**Rattus norvegicus Kdm3a Lysine-specific demethylase**

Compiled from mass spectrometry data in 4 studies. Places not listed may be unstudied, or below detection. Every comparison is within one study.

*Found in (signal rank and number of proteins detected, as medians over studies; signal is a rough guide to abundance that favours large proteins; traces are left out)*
* heart primordium; #1900 of 7200 (1 study)
* INS-1E cells; #2700 of 10000 (1 study)
* primitive heart tube; #3700 of 7100 (1 study)
* R28 cells; #2900 of 4200 (1 study)
* spermatocytes; #3000 of 4300 (1 study)

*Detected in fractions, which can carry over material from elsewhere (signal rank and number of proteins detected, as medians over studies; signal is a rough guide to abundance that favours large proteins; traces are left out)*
* INS-1E cells, membranes; #1800 of 9300 (1 study)
* INS-1E cells, nucleus; #2100 of 9300 (1 study)

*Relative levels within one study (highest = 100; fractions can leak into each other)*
* fractions of INS-1E cells: membranes 100, nucleus 87, whole 59, cytoplasm 39

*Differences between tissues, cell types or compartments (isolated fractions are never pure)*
* cytoplasm vs total lysate, in Rattus norvegicus INS-1E cells: 2.1-fold lower (n=3)